== PF3D7_0204100 Sel1 repeat-containing protein, putative, Plasmodium falciparum ==

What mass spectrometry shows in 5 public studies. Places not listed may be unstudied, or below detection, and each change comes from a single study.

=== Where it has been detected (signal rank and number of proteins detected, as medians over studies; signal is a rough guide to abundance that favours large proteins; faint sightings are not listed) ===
* gametocytes: rank 760 of 4300 (1 study)
* cultured cells (Plasmodium falciparum with Homo sapiens): rank 600 of 2500 (1 study)
* stage V gametocytes: rank 840 of 2300 (1 study)
* cultured cells: rank 1300 of 3800 (2 studies, 1200 to 1500)
* asexual blood stage (Plasmodium falciparum with Homo sapiens): rank 3700 of 5900 (1 study)

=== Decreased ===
* Plasmodium falciparum gametocytes in cultured human red blood cells; GD1 knockout vs wild type, day 3: 1.9× (n=5)
* Plasmodium falciparum gametocytes in cultured human red blood cells; GD1 knockout vs wild type, day 5: 1.7× (n=5)